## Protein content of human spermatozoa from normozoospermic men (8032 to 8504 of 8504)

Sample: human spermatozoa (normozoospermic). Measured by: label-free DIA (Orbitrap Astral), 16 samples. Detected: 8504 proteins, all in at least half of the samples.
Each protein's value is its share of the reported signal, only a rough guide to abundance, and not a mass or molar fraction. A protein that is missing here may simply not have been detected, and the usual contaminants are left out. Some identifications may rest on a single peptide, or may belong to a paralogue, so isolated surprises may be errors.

gene	description	abundance (ppm)	detected_in
SULT1A2	Sulfotransferase 1A2	1.9	8/16
MUC12	Mucin-12	1.9	8/16
SLC1A1	Excitatory amino acid transporter 3	1.9	15/16
GLUD2	Glutamate dehydrogenase 2, mitochondrial	1.9	12/16
MAP7D3	MAP7 domain-containing protein 3	1.9	10/16
ARHGEF35	Rho guanine nucleotide exchange factor 35	1.9	13/16
NELFA	Negative elongation factor A	1.9	13/16
SNX21	Sorting nexin-21	1.9	12/16
PLSCR3	Phospholipid scramblase 3	1.9	9/16
RAB11FIP2	Rab11 family-interacting protein 2	1.9	16/16
TMCO3	Transmembrane and coiled-coil domain-containing protein 3	1.9	9/16
PNO1	RNA-binding protein PNO1	1.9	14/16
ANKH	Mineralization regulator ANKH	1.9	13/16
CDC42EP4	Cdc42 effector protein 4	1.9	12/16
IL17RC	Interleukin-17 receptor C	1.9	11/16
LSP1	Lymphocyte-specific protein 1	1.9	11/16
DAZ2/DAZ4/DAZ1/…	Deleted in azoospermia protein 2	1.9	9/16
ATP6V0D2	V-type proton ATPase subunit d 2	1.9	13/16
SREBF1	Sterol regulatory element-binding protein 1	1.9	8/16
RBM5	RNA-binding protein 5	1.9	9/16
AMN	Protein amnionless	1.9	11/16
ADPRH	ADP-ribosylhydrolase ARH1	1.9	12/16
TYROBP	TYRO protein tyrosine kinase-binding protein	1.9	9/16
ZKSCAN2	Zinc finger protein with KRAB and SCAN domains 2	1.9	11/16
LTBP2	Latent-transforming growth factor beta-binding protein 2	1.9	14/16
SYCP2	Synaptonemal complex protein 2	1.9	13/16
ABHD3	Phospholipase ABHD3	1.9	13/16
SLC9A9	Sodium/hydrogen exchanger 9	1.9	10/16
TMPRSS11D	Transmembrane protease serine 11D	1.9	9/16
LRATD1	Protein LRATD1	1.9	11/16
HAUS5	HAUS augmin-like complex subunit 5	1.9	13/16
ABT1	Activator of basal transcription 1	1.9	8/16
AKAP17A	A-kinase anchor protein 17A	1.9	11/16
CIZ1	Cip1-interacting zinc finger protein	1.9	14/16
DTX3	Probable E3 ubiquitin-protein ligase DTX3	1.9	12/16
KRTCAP3	Keratinocyte-associated protein 3	1.8	11/16
NDUFV3	NADH dehydrogenase [ubiquinone] flavoprotein 3, mitochondrial	1.8	9/16
SPECC1	Cytospin-B	1.8	9/16
PEX26	Peroxisome assembly protein 26	1.8	10/16
LIN28B	Protein lin-28 homolog B	1.8	9/16
UNC119	Protein unc-119 homolog A	1.8	9/16
MUC4	Mucin-4	1.8	10/16
ESPL1	Separin	1.8	13/16
NOSTRIN	Nostrin	1.8	14/16
GRB7	Growth factor receptor-bound protein 7	1.8	13/16
CD180	CD180 antigen	1.8	9/16
MOCOS	Molybdenum cofactor sulfurase	1.8	9/16
KSR1	Kinase suppressor of Ras 1	1.8	12/16
KLHL42	Kelch-like protein 42	1.8	12/16
CEMIP	Cell migration-inducing and hyaluronan-binding protein	1.8	15/16
CXCL17	C-X-C motif chemokine 17	1.8	12/16
PLLP	Plasmolipin	1.8	11/16
AGMAT	Guanidino acid hydrolase, mitochondrial	1.8	9/16
FAM149B1	Primary cilium assembly protein FAM149B1	1.8	11/16
FSTL3	Follistatin-related protein 3	1.8	13/16
ATP6V1C2	V-type proton ATPase subunit C 2	1.8	12/16
GREM1	Gremlin-1	1.8	13/16
PTPRG	Receptor-type tyrosine-protein phosphatase gamma	1.8	12/16
PLRG1	Pleiotropic regulator 1	1.8	13/16
FRMD6	FERM domain-containing protein 6	1.8	12/16
FCGR1A	High affinity immunoglobulin gamma Fc receptor I	1.8	11/16
SRRM1	Serine/arginine repetitive matrix protein 1	1.8	13/16
REC8	Meiotic recombination protein REC8 homolog	1.8	13/16
ATP13A2	Polyamine-transporting ATPase 13A2	1.8	14/16
SDAD1	Protein SDA1 homolog	1.8	8/16
MGAT4D	Alpha-1,3-mannosyl-glycoprotein 4-beta-N-acetylglucosaminyltransferase-like protein MGAT4D	1.8	8/16
CTSO	Cathepsin O	1.8	14/16
MAU2	MAU2 chromatid cohesion factor homolog	1.8	12/16
PAF1	RNA polymerase II-associated factor 1 homolog	1.8	13/16
RBM45	RNA-binding protein 45	1.8	8/16
GTDC1	tRNA-queuosine alpha-mannosyltransferase	1.8	14/16
CHD8	Chromodomain-helicase-DNA-binding protein 8	1.8	10/16
SLC2A4	Solute carrier family 2, facilitated glucose transporter member 4	1.8	14/16
TMEM267	Transmembrane protein 267	1.8	11/16
ECSIT	Evolutionarily conserved signaling intermediate in Toll pathway, mitochondrial	1.8	9/16
TFB2M	Dimethyladenosine transferase 2, mitochondrial	1.8	14/16
OTUD1	OTU domain-containing protein 1	1.8	8/16
FUBP1	Far upstream element-binding protein 1	1.8	12/16
RNF19A	E3 ubiquitin-protein ligase RNF19A	1.7	12/16
CEP152	Centrosomal protein of 152 kDa	1.7	10/16
CUEDC2	CUE domain-containing protein 2	1.7	11/16
ORAI1	Calcium release-activated calcium channel protein 1	1.7	8/16
RBM27	RNA-binding protein 27	1.7	10/16
PDK2	[Pyruvate dehydrogenase (acetyl-transferring)] kinase isozyme 2, mitochondrial	1.7	9/16
PTX3	Pentraxin-related protein PTX3	1.7	10/16
POGLUT3	Protein O-glucosyltransferase 3	1.7	15/16
TMEM243	Transmembrane protein 243	1.7	10/16
GYG2	Glycogenin-2	1.7	10/16
CHN2	Beta-chimaerin	1.7	11/16
PSMB10	Proteasome subunit beta type-10	1.7	11/16
ATP10A	Phospholipid-transporting ATPase VA	1.7	15/16
TEX28	Testis-specific protein TEX28	1.7	10/16
GAREM1	GRB2-associated and regulator of MAPK protein 1	1.7	13/16
STX11	Syntaxin-11	1.7	11/16
TRIM29	Tripartite motif-containing protein 29	1.7	10/16
CC2D2B	Protein CC2D2B	1.7	14/16
DRAP1	Dr1-associated corepressor	1.7	16/16
CDC73	Parafibromin	1.7	11/16
RCC2	Protein RCC2	1.7	14/16
MMACHC	Cyanocobalamin reductase / alkylcobalamin dealkylase	1.7	12/16
RNASEH2A	Ribonuclease H2 subunit A	1.7	10/16
KLK14	Kallikrein-14	1.7	11/16
STOML1	Stomatin-like protein 1	1.7	10/16
SERPINB13	Serpin B13	1.7	10/16
PPHLN1	Periphilin-1	1.7	9/16
VSIR	V-type immunoglobulin domain-containing suppressor of T-cell activation	1.6	12/16
BMP2K	BMP-2-inducible protein kinase	1.6	13/16
THOC5	THO complex subunit 5	1.6	13/16
PKD2	Polycystin-2	1.6	13/16
APPBP2	Amyloid protein-binding protein 2	1.6	11/16
F10	Coagulation factor X	1.6	9/16
CD99	CD99 antigen	1.6	11/16
MKNK1	MAP kinase-interacting serine/threonine-protein kinase 1	1.6	12/16
ARL6IP4	ADP-ribosylation factor-like protein 6-interacting protein 4	1.6	10/16
FAM117B	Protein FAM117B	1.6	8/16
NRIP3	Nuclear receptor-interacting protein 3	1.6	12/16
EIF4B	Eukaryotic translation initiation factor 4B	1.6	14/16
ATF7IP	Activating transcription factor 7-interacting protein 1	1.6	12/16
ZNF285	Zinc finger protein 285	1.6	10/16
NBN	Nibrin	1.6	11/16
WDR33	pre-mRNA 3' end processing protein WDR33	1.6	13/16
SPRING1	SREBP regulating gene protein	1.6	12/16
ENG	Endoglin	1.6	12/16
KIAA1549	UPF0606 protein KIAA1549	1.6	14/16
WDR17	WD repeat-containing protein 17	1.6	8/16
UTP15	U3 small nucleolar RNA-associated protein 15 homolog	1.6	15/16
NUDT7	Peroxisomal coenzyme A diphosphatase NUDT7	1.6	13/16
WDR90	WD repeat-containing protein 90	1.6	14/16
CLCA4	Calcium-activated chloride channel regulator 4	1.6	14/16
PSTPIP2	Proline-serine-threonine phosphatase-interacting protein 2	1.6	10/16
WDR36	WD repeat-containing protein 36	1.6	16/16
CAMSAP1	Calmodulin-regulated spectrin-associated protein 1	1.6	12/16
RHOBTB3	Rho-related BTB domain-containing protein 3	1.6	11/16
FAAP100	Fanconi anemia core complex-associated protein 100	1.6	9/16
EXOSC10	Exosome complex component 10	1.6	12/16
TMEM184B	Transmembrane protein 184B	1.6	10/16
TMEM19	Transmembrane protein 19	1.6	9/16
MGLL	Monoglyceride lipase	1.6	11/16
COQ3	Ubiquinone biosynthesis O-methyltransferase, mitochondrial	1.6	12/16
RMDN2	Regulator of microtubule dynamics protein 2	1.6	16/16
INPP5J	Phosphatidylinositol 4,5-bisphosphate 5-phosphatase A	1.6	10/16
HCAR2	Hydroxycarboxylic acid receptor 2	1.6	10/16
ZFYVE27	Protrudin	1.6	14/16
SMUG1	Single-strand selective monofunctional uracil DNA glycosylase	1.6	10/16
RASSF6	Ras association domain-containing protein 6	1.6	8/16
NHEJ1	Non-homologous end-joining factor 1	1.6	15/16
C4B	Complement C4-B	1.6	10/16
HLA-DQA1	HLA class II histocompatibility antigen, DQ alpha 1 chain	1.6	11/16
PRR22	Proline-rich protein 22	1.5	9/16
TMEM127	Transmembrane protein 127	1.5	10/16
GTF2A1L	TFIIA-alpha and beta-like factor	1.5	9/16
HDAC3	Histone deacetylase 3	1.5	11/16
RSL1D1	Ribosomal L1 domain-containing protein 1	1.5	16/16
JAM3	Junctional adhesion molecule C	1.5	11/16
HECA	Headcase protein homolog	1.5	15/16
MMP15	Matrix metalloproteinase-15	1.5	12/16
CDC14A	Dual specificity protein phosphatase CDC14A	1.5	11/16
CTXN1	Cortexin-1	1.5	9/16
DHX16	Pre-mRNA-splicing factor ATP-dependent RNA helicase DHX16	1.5	16/16
CRCT1	Cysteine-rich C-terminal protein 1	1.5	13/16
FLVCR2	Choline/ethanolamine transporter FLVCR2	1.5	12/16
LGALS4	Galectin-4	1.5	11/16
CTSW	Cathepsin W	1.5	9/16
VIRMA	Protein virilizer homolog	1.5	13/16
TEC	Tyrosine-protein kinase Tec	1.5	16/16
MTX3	Metaxin-3	1.5	8/16
CDKL5	Cyclin-dependent kinase-like 5	1.5	9/16
EFCC1	EF-hand and coiled-coil domain-containing protein 1	1.5	14/16
PCIF1	mRNA (2'-O-methyladenosine-N(6)-)-methyltransferase	1.5	13/16
SDHAF2	Succinate dehydrogenase assembly factor 2, mitochondrial	1.5	9/16
APBB1IP	Amyloid beta A4 precursor protein-binding family B member 1-interacting protein	1.5	12/16
OGFRL1	Opioid growth factor receptor-like protein 1	1.5	8/16
ENPP2	Autotaxin	1.5	12/16
FZR1	Fizzy-related protein homolog	1.5	11/16
SVIL	Supervillin	1.5	14/16
GRK4	G protein-coupled receptor kinase 4	1.5	13/16
P3H3	Prolyl 3-hydroxylase 3	1.5	8/16
ADSS1	Adenylosuccinate synthetase isozyme 1	1.5	13/16
AQP3	Aquaporin-3	1.5	9/16
SHANK2	SH3 and multiple ankyrin repeat domains protein 2	1.5	11/16
THAP5	THAP domain-containing protein 5	1.5	14/16
KDM4B	Lysine-specific demethylase 4B	1.4	15/16
FAM53C	Protein FAM53C	1.4	9/16
GOLIM4	Golgi integral membrane protein 4	1.4	13/16
TMEM184A	Transmembrane protein 184A	1.4	9/16
AMIGO2	Amphoterin-induced protein 2	1.4	11/16
ZGPAT	Zinc finger CCCH-type with G patch domain-containing protein	1.4	12/16
ALKBH5	RNA demethylase ALKBH5	1.4	13/16
POLR1B	DNA-directed RNA polymerase I subunit RPA2	1.4	14/16
ADCY8	Adenylate cyclase type 8	1.4	11/16
CASK	Peripheral plasma membrane protein CASK	1.4	11/16
ST8SIA3	Alpha-N-acetylneuraminate alpha-2,8-sialyltransferase ST8SIA3	1.4	9/16
GBP1	Guanylate-binding protein 1	1.4	8/16
CYP3A5	Cytochrome P450 3A5	1.4	9/16
SRPX2	Sushi repeat-containing protein SRPX2	1.4	10/16
PLK1	Serine/threonine-protein kinase PLK1	1.4	13/16
HAL	Histidine ammonia-lyase	1.4	12/16
SRSF10	Serine/arginine-rich splicing factor 10	1.4	8/16
RBMY1A1/RBMY1C	RNA-binding motif protein, Y chromosome, family 1 member A1	1.4	12/16
FAM117A	Protein FAM117A	1.4	12/16
CMTM6	CKLF-like MARVEL transmembrane domain-containing protein 6	1.4	8/16
KDM3A	Lysine-specific demethylase 3A	1.4	15/16
SHROOM3	Protein Shroom3	1.4	12/16
CPXM2	Inactive carboxypeptidase-like protein X2	1.4	12/16
CFH	Complement factor H	1.4	10/16
ZDHHC4	Palmitoyltransferase ZDHHC4	1.4	8/16
PPP4R2	Serine/threonine-protein phosphatase 4 regulatory subunit 2	1.4	8/16
EVI2B	Protein EVI2B	1.4	8/16
TMEM161A	Transmembrane protein 161A	1.4	10/16
ZFYVE9	Zinc finger FYVE domain-containing protein 9	1.4	14/16
MARF1	Meiosis regulator and mRNA stability factor 1	1.4	13/16
TDRD1	Tudor domain-containing protein 1	1.4	11/16
NFATC1	Nuclear factor of activated T-cells, cytoplasmic 1	1.4	12/16
TENM1	Teneurin-1	1.4	12/16
RILPL2	RILP-like protein 2	1.4	8/16
DDX50	ATP-dependent RNA helicase DDX50	1.4	8/16
PAPOLB	Poly(A) polymerase beta	1.4	11/16
DLGAP1	Disks large-associated protein 1	1.4	14/16
SAYSD1	SAYSvFN domain-containing protein 1	1.4	8/16
AKR1C1	Aldo-keto reductase family 1 member C1	1.4	11/16
PTPN2	Tyrosine-protein phosphatase non-receptor type 2	1.3	10/16
OAZ2	Ornithine decarboxylase antizyme 2	1.3	12/16
WDR75	WD repeat-containing protein 75	1.3	11/16
KREMEN1	Kremen protein 1	1.3	11/16
ALDH3A1	Aldehyde dehydrogenase, dimeric NADP-preferring	1.3	8/16
LRRK2	Leucine-rich repeat serine/threonine-protein kinase 2	1.3	12/16
CDK5RAP2	CDK5 regulatory subunit-associated protein 2	1.3	12/16
SLC2A13	Proton myo-inositol cotransporter	1.3	12/16
TGFBI	Transforming growth factor-beta-induced protein ig-h3	1.3	13/16
KDM5B	Lysine-specific demethylase 5B	1.3	12/16
TBC1D22B	TBC1 domain family member 22B	1.3	11/16
GBP5	Guanylate-binding protein 5	1.3	10/16
KDELR3	ER lumen protein-retaining receptor 3	1.3	8/16
MOK	MAPK/MAK/MRK overlapping kinase	1.3	8/16
PBRM1	Protein polybromo-1	1.3	11/16
ADAM8	Disintegrin and metalloproteinase domain-containing protein 8	1.3	8/16
TLK2	Serine/threonine-protein kinase tousled-like 2	1.3	15/16
HMGN2	Non-histone chromosomal protein HMG-17	1.3	9/16
CXCL13	C-X-C motif chemokine 13	1.3	10/16
PRPF38B	Pre-mRNA-splicing factor 38B	1.3	8/16
NUDT13	NAD(P)H pyrophosphatase NUDT13, mitochondrial	1.3	9/16
NR2C2	Nuclear receptor subfamily 2 group C member 2	1.3	8/16
SNRPB2	U2 small nuclear ribonucleoprotein B''	1.3	8/16
PCSK9	Proprotein convertase subtilisin/kexin type 9	1.3	9/16
TNFAIP8L2	Tumor necrosis factor alpha-induced protein 8-like protein 2	1.3	9/16
N4BP2	NEDD4-binding protein 2	1.3	12/16
ZDHHC6	Palmitoyltransferase ZDHHC6	1.3	11/16
RAD17	Cell cycle checkpoint protein RAD17	1.3	13/16
POLR2I	DNA-directed RNA polymerase II subunit RPB9	1.3	11/16
VPS13B	Intermembrane lipid transfer protein VPS13B	1.3	12/16
SLC39A6	Zinc transporter ZIP6	1.3	10/16
PRORP	Mitochondrial ribonuclease P catalytic subunit	1.2	16/16
CBLL1	E3 ubiquitin-protein ligase Hakai	1.2	8/16
CAP2	Adenylyl cyclase-associated protein 2	1.2	12/16
F3	Tissue factor	1.2	9/16
HCLS1	Hematopoietic lineage cell-specific protein	1.2	8/16
CYP2S1	Cytochrome P450 2S1	1.2	10/16
CA1	Carbonic anhydrase 1	1.2	10/16
SPANXN4	Sperm protein associated with the nucleus on the X chromosome N4	1.2	10/16
VEZT	Vezatin	1.2	10/16
SLC12A7	Solute carrier family 12 member 7	1.2	8/16
MLKL	Mixed lineage kinase domain-like protein	1.2	11/16
SLC7A1	High affinity cationic amino acid transporter 1	1.2	9/16
GBP3	Guanylate-binding protein 3	1.2	8/16
GIMAP4	GTPase IMAP family member 4	1.2	9/16
BNIPL	Bcl-2/adenovirus E1B 19 kDa-interacting protein 2-like protein	1.2	9/16
MAGEC2	Melanoma-associated antigen C2	1.2	12/16
LYPD2	Ly6/PLAUR domain-containing protein 2	1.2	9/16
UBTF	Nucleolar transcription factor 1	1.2	11/16
RNASE7	Ribonuclease 7	1.2	10/16
BRD2	Bromodomain-containing protein 2	1.2	10/16
LARGE1	Xylosyl- and glucuronyltransferase LARGE1	1.2	12/16
TAF6	Transcription initiation factor TFIID subunit 6	1.2	12/16
RBM12	RNA-binding protein 12	1.2	14/16
CR1	Complement receptor type 1	1.2	12/16
POLR3A	DNA-directed RNA polymerase III subunit RPC1	1.2	9/16
IL1RL1	Interleukin-1 receptor-like 1	1.2	10/16
MIER1	Mesoderm induction early response protein 1	1.2	11/16
GABRG1	Gamma-aminobutyric acid receptor subunit gamma-1	1.2	8/16
VCAN	Versican core protein	1.2	10/16
C1QC	Complement C1q subcomponent subunit C	1.2	9/16
BARGIN	Bargin	1.1	9/16
GRAMD1B	Protein Aster-B	1.1	8/16
SYP	Synaptophysin	1.1	8/16
DYNC1I1	Cytoplasmic dynein 1 intermediate chain 1	1.1	11/16
HAUS7	HAUS augmin-like complex subunit 7	1.1	13/16
LONRF1	LON peptidase N-terminal domain and RING finger protein 1	1.1	9/16
BMX	Cytoplasmic tyrosine-protein kinase BMX	1.1	12/16
CDKN2D	Cyclin-dependent kinase 4 inhibitor D	1.1	9/16
TRMT61A	tRNA (adenine(58)-N(1))-methyltransferase catalytic subunit TRMT61A	1.1	9/16
RAD51C	DNA repair protein RAD51 homolog 3	1.1	13/16
ERCC3	General transcription and DNA repair factor IIH helicase/translocase subunit XPB	1.1	12/16
FTSJ3	pre-rRNA 2'-O-ribose RNA methyltransferase FTSJ3	1.1	10/16
MED30	Mediator of RNA polymerase II transcription subunit 30	1.1	9/16
SRRM2	Serine/arginine repetitive matrix protein 2	1.1	8/16
MLLT10	Protein AF-10	1.1	11/16
CHD6	Chromodomain-helicase-DNA-binding protein 6	1.1	9/16
ARMCX1	Armadillo repeat-containing X-linked protein 1	1.1	10/16
ULBP3	UL16-binding protein 3	1.1	9/16
B3GNT2	N-acetyllactosaminide beta-1,3-N-acetylglucosaminyltransferase 2	1.1	10/16
POTEB3/POTEC	POTE ankyrin domain family member B3	1.1	10/16
KCNK1	Potassium channel subfamily K member 1	1.1	8/16
LYRM2	LYR motif-containing protein 2	1.1	9/16
DIXDC1	Dixin	1.1	9/16
CXorf49	Uncharacterized protein CXorf49	1.1	9/16
RBL2	Retinoblastoma-like protein 2	1.1	11/16
TP53BP2	Apoptosis-stimulating of p53 protein 2	1.1	8/16
PDGFD	Platelet-derived growth factor D	1.1	9/16
NYNRIN	Protein NYNRIN	1.1	8/16
SEZ6L2	Seizure 6-like protein 2	1	9/16
MPZL1	Myelin protein zero-like protein 1	1	10/16
INTU	Protein inturned	1	10/16
ZNF318	Zinc finger protein 318	1	9/16
HELZ	Probable helicase with zinc finger domain	1	12/16
KIAA0930	Uncharacterized protein KIAA0930	1	10/16
VTCN1	V-set domain-containing T-cell activation inhibitor 1	1	10/16
POM121C/POM121	Nuclear envelope pore membrane protein POM 121C	1	9/16
NHERF2	Na(+)/H(+) exchange regulatory cofactor NHE-RF2	1	11/16
RSF1	Remodeling and spacing factor 1	1	13/16
METTL1	tRNA (guanine-N(7)-)-methyltransferase	1	11/16
KIF15	Kinesin-like protein KIF15	0.99	8/16
NR2F6	Nuclear receptor subfamily 2 group F member 6	0.99	8/16
CCNB1	G2/mitotic-specific cyclin-B1	0.99	8/16
GSDME	Gasdermin-E	0.98	13/16
MAB21L4	Protein mab-21-like 4	0.98	10/16
TRIM33	E3 ubiquitin-protein ligase TRIM33	0.97	11/16
DNAAF9	Dynein axonemal assembly factor 9	0.95	10/16
NFAT5	Nuclear factor of activated T-cells 5	0.95	11/16
ZNF705EP	Putative zinc finger protein 705EP	0.95	8/16
PIAS4	E3 SUMO-protein ligase PIAS4	0.95	9/16
PARD3B	Partitioning defective 3 homolog B	0.94	10/16
ABL2	Tyrosine-protein kinase ABL2	0.93	10/16
TRMT44	Probable tRNA (uracil-O(2)-)-methyltransferase	0.93	9/16
MID1IP1	Mid1-interacting protein 1	0.93	9/16
FAM83G	Protein FAM83G	0.93	10/16
USP20	Ubiquitin carboxyl-terminal hydrolase 20	0.93	9/16
TXLNG	Gamma-taxilin	0.93	8/16
BTK	Tyrosine-protein kinase BTK	0.93	8/16
TTLL13	Tubulin polyglutamylase TTLL13	0.92	11/16
NOP9	Nucleolar protein 9	0.92	10/16
GTF2H4	General transcription factor IIH subunit 4	0.92	12/16
SMC1A	Structural maintenance of chromosomes protein 1A	0.91	9/16
MTMR4	Phosphatidylinositol-3,5-bisphosphate 3-phosphatase MTMR4	0.91	8/16
TNFRSF10C	Tumor necrosis factor receptor superfamily member 10C	0.9	10/16
SLC2A9	Solute carrier family 2, facilitated glucose transporter member 9	0.89	9/16
INTS13	Integrator complex subunit 13	0.88	9/16
ECM2	Extracellular matrix protein 2	0.88	9/16
PLEKHA6	Pleckstrin homology domain-containing family A member 6	0.87	8/16
PLCL2	Inactive phospholipase C-like protein 2	0.87	8/16
SGSM2	Small G protein signaling modulator 2	0.87	11/16
H3-3A	Histone H3.3	0.87	10/16
GTF2F1	General transcription factor IIF subunit 1	0.86	8/16
RASAL3	RAS protein activator like-3	0.86	8/16
KCTD5	BTB/POZ domain-containing protein KCTD5	0.86	8/16
CPEB4	Cytoplasmic polyadenylation element-binding protein 4	0.86	9/16
TLE3	Transducin-like enhancer protein 3	0.85	9/16
ZFP91	E3 ubiquitin-protein ligase ZFP91	0.85	9/16
TIRAP	Toll/interleukin-1 receptor domain-containing adapter protein	0.85	8/16
KDM8	Bifunctional peptidase and arginyl-hydroxylase JMJD5	0.83	8/16
EPN2	Epsin-2	0.83	8/16
TRIM37	E3 ubiquitin-protein ligase TRIM37	0.82	9/16
CARNMT1	Carnosine N-methyltransferase	0.82	9/16
KLHL18	Kelch-like protein 18	0.82	8/16
CAAP1	Caspase activity and apoptosis inhibitor 1	0.82	11/16
ARID3A	AT-rich interactive domain-containing protein 3A	0.82	9/16
PECAM1	Platelet endothelial cell adhesion molecule	0.82	8/16
CDCP1	CUB domain-containing protein 1	0.81	8/16
ASTN2	Astrotactin-2	0.81	8/16
ATG14	Beclin 1-associated autophagy-related key regulator	0.81	11/16
NDP	Norrin	0.81	8/16
TMEM40	Transmembrane protein 40	0.81	8/16
RAB44	Ras-related protein Rab-44	0.8	9/16
PDE3B	cGMP-inhibited 3',5'-cyclic phosphodiesterase 3B	0.8	8/16
SDCCAG8	Serologically defined colon cancer antigen 8	0.8	9/16
ACTR8	Actin-related protein 8	0.79	10/16
SLC35G2	Solute carrier family 35 member G2	0.79	8/16
FSIP1	Fibrous sheath-interacting protein 1	0.79	9/16
ISM2	Isthmin-2	0.79	8/16
TSPAN7	Tetraspanin-7	0.78	10/16
TMEM201	Transmembrane protein 201	0.78	8/16
FAM151B	Protein FAM151B	0.78	8/16
CRACD	Capping protein-inhibiting regulator of actin dynamics	0.77	10/16
VNN1	Pantetheinase	0.77	10/16
HACD4	Very-long-chain (3R)-3-hydroxyacyl-CoA dehydratase 4	0.76	10/16
NABP1	SOSS complex subunit B2	0.76	8/16
KCNJ5	G protein-activated inward rectifier potassium channel 4	0.76	11/16
SMARCD1	SWI/SNF-related matrix-associated actin-dependent regulator of chromatin subfamily D member 1	0.74	10/16
TOE1	Target of EGR1 protein 1	0.74	8/16
LUZP4	Leucine zipper protein 4	0.74	10/16
ZBBX	Zinc finger B-box domain-containing protein 1	0.74	8/16
IGFBP7	Insulin-like growth factor-binding protein 7	0.73	8/16
MYH7B	Myosin-7B	0.73	11/16
CTAG1A	Cancer/testis antigen 1	0.72	11/16
TTK	Dual specificity protein kinase TTK	0.71	10/16
MCOLN1	Mucolipin-1	0.7	8/16
FGD3	FYVE, RhoGEF and PH domain-containing protein 3	0.7	9/16
GPATCH11	G patch domain-containing protein 11	0.7	9/16
PRMT7	Protein arginine N-methyltransferase 7	0.69	10/16
ADGRE3	Adhesion G protein-coupled receptor E3	0.69	8/16
ADARB2	Double-stranded RNA-specific editase B2	0.68	8/16
RNF10	E3 ubiquitin-protein ligase RNF10	0.68	9/16
BNC1	Zinc finger protein basonuclin-1	0.67	8/16
SCAPER	S phase cyclin A-associated protein in the endoplasmic reticulum	0.67	10/16
WTAP	Pre-mRNA-splicing regulator WTAP	0.67	11/16
ENO3	Beta-enolase	0.66	8/16
RASSF8	Ras association domain-containing protein 8	0.66	10/16
TMEM184C	Transmembrane protein 184C	0.65	9/16
R3HDM1	R3H domain-containing protein 1	0.65	10/16
SUZ12	Polycomb protein SUZ12	0.64	8/16
ACTMAP	Actin maturation protease	0.64	8/16
TRPV2	Transient receptor potential cation channel subfamily V member 2	0.64	9/16
SIGLEC9	Sialic acid-binding Ig-like lectin 9	0.64	10/16
TMPRSS6	Transmembrane protease serine 6	0.64	9/16
AR	Androgen receptor	0.64	10/16
NPM3	Nucleoplasmin-3	0.64	8/16
YDJC	Carbohydrate deacetylase	0.63	9/16
HMCES	Abasic site processing protein HMCES	0.63	9/16
SACS	Sacsin	0.63	10/16
WDHD1	WD repeat and HMG-box DNA-binding protein 1	0.63	10/16
C4BPA	C4b-binding protein alpha chain	0.63	9/16
RNF115	E3 ubiquitin-protein ligase RNF115	0.63	8/16
UBA52	Ubiquitin-ribosomal protein eL40 fusion protein	0.62	13/16
BICDL2	BICD family-like cargo adapter 2	0.62	11/16
WDR12	Ribosome biogenesis protein WDR12	0.62	8/16
MID2	Probable E3 ubiquitin-protein ligase MID2	0.61	12/16
TERF1	Telomeric repeat-binding factor 1	0.61	8/16
TERF2	Telomeric repeat-binding factor 2	0.6	11/16
CCP110	Centriolar coiled-coil protein of 110 kDa	0.6	8/16
PPP1R3B	Protein phosphatase 1 regulatory subunit 3B	0.59	8/16
XPR1	Solute carrier family 53 member 1	0.59	8/16
TMEM18	Transmembrane protein 18	0.59	10/16
XXYLT1	Xyloside xylosyltransferase 1	0.59	8/16
EED	Polycomb protein EED	0.58	8/16
SRGN	Serglycin	0.57	9/16
TAF10	Transcription initiation factor TFIID subunit 10	0.57	8/16
LECT2	Leukocyte cell-derived chemotaxin-2	0.56	8/16
MRPL43	Large ribosomal subunit protein mL43	0.55	8/16
RNF34	E3 ubiquitin-protein ligase RNF34	0.55	9/16
NOTCH2	Neurogenic locus notch homolog protein 2	0.55	8/16
EPB41L4B	Band 4.1-like protein 4B	0.55	9/16
TRIM14	Tripartite motif-containing protein 14	0.55	8/16
INTS4	Integrator complex subunit 4	0.53	10/16
PRIM2	DNA primase large subunit	0.52	8/16
SFRP4	Secreted frizzled-related protein 4	0.52	9/16
LRFN5	Leucine-rich repeat and fibronectin type-III domain-containing protein 5	0.52	9/16
TMCO6	Transmembrane and coiled-coil domain-containing protein 6	0.51	8/16
AHI1	Jouberin	0.5	9/16
RGS14	Regulator of G-protein signaling 14	0.49	8/16
PAPLN	Papilin	0.49	8/16
INTS15	Integrator complex subunit 15	0.49	8/16
RILP	Rab-interacting lysosomal protein	0.48	10/16
CD48	CD48 antigen	0.47	9/16
FAM149A	Protein FAM149A	0.47	9/16
HLA-F	HLA class I histocompatibility antigen, alpha chain F	0.47	8/16
USP35	Ubiquitin carboxyl-terminal hydrolase 35	0.46	9/16
TTC3	E3 ubiquitin-protein ligase TTC3	0.44	9/16
HPF1	Histone PARylation factor 1	0.44	8/16
C19orf47	Uncharacterized protein C19orf47	0.44	8/16
PPP1R13B	Apoptosis-stimulating of p53 protein 1	0.43	8/16
KDF1	Keratinocyte differentiation factor 1	0.43	8/16
MED12	Mediator of RNA polymerase II transcription subunit 12	0.41	8/16
BICD1	Protein bicaudal D homolog 1	0.4	10/16
TPRG1	Tumor protein p63-regulated gene 1 protein	0.38	8/16
RGS19	Regulator of G-protein signaling 19	0.38	8/16
TRMT1	tRNA (guanine(26)-N(2))-dimethyltransferase	0.36	8/16
FAM210B	Protein FAM210B, mitochondrial	0.34	8/16
ELL	RNA polymerase II elongation factor ELL	0.33	8/16
HMCN1	Hemicentin-1	0.3	11/16
RFC1	Replication factor C subunit 1	0.29	11/16
R3HCC1L	Coiled-coil domain-containing protein R3HCC1L	0.23	8/16
ABLIM1	Actin-binding LIM protein 1	0.19	8/16
RCC1L	RCC1-like G exchanging factor-like protein	0.17	8/16
PGAP4	GPI-N-acetylgalactosamine transferase PGAP4	0.14	8/16